**Proteins co-purifying with GFP-tagged CMTR-1 from C. elegans embryo extracts**

CMTR-1 is the cap-adjacent 2'-O-ribose methyltransferase that methylates the first transcribed nucleotide of RNA polymerase II transcripts. Here it carries a GFP-3xFLAG tag at its endogenous gene. It was captured from C. elegans embryo extracts with anti-GFP nanobody beads, and the captured proteins were compared with those retained on plain control agarose beads.

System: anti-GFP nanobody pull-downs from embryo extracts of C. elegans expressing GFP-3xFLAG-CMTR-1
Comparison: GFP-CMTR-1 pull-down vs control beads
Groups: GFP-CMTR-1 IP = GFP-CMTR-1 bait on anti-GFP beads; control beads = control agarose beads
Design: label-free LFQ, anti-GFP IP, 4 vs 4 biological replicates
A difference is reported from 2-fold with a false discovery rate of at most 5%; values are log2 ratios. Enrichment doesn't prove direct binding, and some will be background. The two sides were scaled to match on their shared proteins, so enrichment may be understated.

Of 548 proteins tested, 42 were enriched.

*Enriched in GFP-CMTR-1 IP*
cmtr-1 (Cap-specific mRNA (nucleoside-2'-O-)-methyltransferase 1): +13.6, 4/4 agree; ddx-15 (Pre-mRNA-splicing factor ATP-dependent RNA helicase ddx-15): +9.8, 4/4 agree; snrp-200 (U5 small nuclear ribonucleoprotein 200 kDa helicase): +8.9, 4/4 agree; prp-8 (Pre-mRNA-splicing factor 8 homolog): +7.4, 4/4 agree; eftu-2 (Tr-type G domain-containing protein): +7.0, 4/4 agree; sftb-1 (Splicing factor 3B subunit 1 domain-containing protein): +6.5, 4/4 agree; emb-4 (Intron-binding protein aquarius): +4.9, 4/4 agree; prp-17 (Pre-mRNA-processing factor 17): +4.4, 4/4 agree; rbm-22 (Pre-mRNA-splicing factor RBM22): +4.1, 4/4 agree; T27F2.1 (Uncharacterized protein T27F2.1): +4.1, 4/4 agree; snr-3 (Probable small nuclear ribonucleoprotein Sm D1): +4.0, 4/4 agree; cdc-5l (Cell division cycle 5-like protein): +3.5, 4/4 agree; hrpr-1 (RRM domain-containing protein): +3.0, 4/4 agree; snr-2 (Probable small nuclear ribonucleoprotein-associated protein B): +2.6, 4/4 agree; cdl-1 (Histone RNA hairpin-binding protein): +2.6, 4/4 agree; prp-19 (Pre-mRNA-processing factor 19): +2.5, 4/4 agree; cey-4 (CSD domain-containing protein): +2.5, 4/4 agree; hrpk-1 (Heterogeneous nuclear ribonucleoprotein K homolog): +2.1, 4/4 agree; plp-1 (Transcriptional activator plp-1): +2.0, 4/4 agree; pab-1 (Polyadenylate-binding protein): +1.8, 4/4 agree; hrpu-2 (RRM domain-containing protein): +1.7, 4/4 agree; pqbp-1.1 (WW domain-containing protein): +1.5, 4/4 agree; rpl-26 (Large ribosomal subunit protein uL24): +1.3, 3/3 agree; wbp-11 (WW domain-binding protein wbp-11): +1.3, 4/4 agree.

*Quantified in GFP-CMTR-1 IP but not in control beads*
stip-1 (Septin and tuftelin-interacting protein 1 homolog): 4/4 replicates; mog-7 (GCF C-terminal domain-containing protein): 4/4 replicates; syf-3 (Pre-mRNA-splicing factor Syf1/CRNKL1-like C-terminal HAT-repeats domain-containing protein): 4/4 replicates; snr-6 (Probable small nuclear ribonucleoprotein E): 4/4 replicates; snrp-40.1 (U5 small nuclear ribonucleoprotein 40 kDa protein): 4/4 replicates; lsm-8 (U6 snRNA-associated Sm-like protein LSm8): 4/4 replicates; bcas-2 (Pre-mRNA-splicing factor SPF27): 4/4 replicates; let-858 (Pre-mRNA-splicing factor CWC22 homolog): 4/4 replicates; zfr-1 (DZF domain-containing protein): 4/4 replicates; smu-2 (Smu-2 suppressor of mec-8 and unc-52 protein): 4/4 replicates; syf-1 (Pre-mRNA-splicing factor SYF1): 4/4 replicates; sftb-6 (Splicing factor 3B subunit 6-like protein): 4/4 replicates; sna-3 (NADAR domain-containing protein): 4/4 replicates; C07D10.5 (PAP-associated domain-containing protein): 4/4 replicates; elc-1 (Elongin-C): 4/4 replicates; CELE_R11H6.5 (DZF domain-containing protein): 4/4 replicates; repo-1 (Splicing factor 3A subunit 2): 4/4 replicates.
prp-21 (Pre-RNA processing 21): 4/4 replicates.

Besides the bait, the most enriched proteins are core spliceosome components: the U5 snRNP proteins PRP-8, SNRP-200 and EFTU-2, the helicase DDX-15, SF3B1, Sm proteins and the PRP19/NTC complex (PRP-19, CDC-5L, SYF-1, BCAS-2). RNA-binding proteins such as hnRNPs, Y-box proteins and poly(A)-binding protein are also enriched. Because this extract was not treated with RNase, some of these proteins may co-purify through shared RNA rather than direct contact.